== Equus caballus JPT2 (Jupiter microtubule associated homolog 2) ==

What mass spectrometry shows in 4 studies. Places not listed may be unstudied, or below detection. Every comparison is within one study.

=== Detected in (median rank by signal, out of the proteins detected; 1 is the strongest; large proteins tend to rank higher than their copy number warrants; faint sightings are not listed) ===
- myofibroblasts	no. 1200 of 3200 (1 study)
- superficial digital flexor tendon	no. 2000 of 4600 (1 study)
- deep digital flexor tendon	no. 2000 of 3900 (1 study)
- common digital extensor tendon	no. 2000 of 3800 (1 study)
- left atrium	no. 2100 of 3500 (2 studies, 1400 to 2900)
- right atrium	no. 2900 of 4800 (1 study)
- right ventricle	no. 2900 of 4600 (1 study)
- left ventricle	no. 3100 of 4500 (1 study)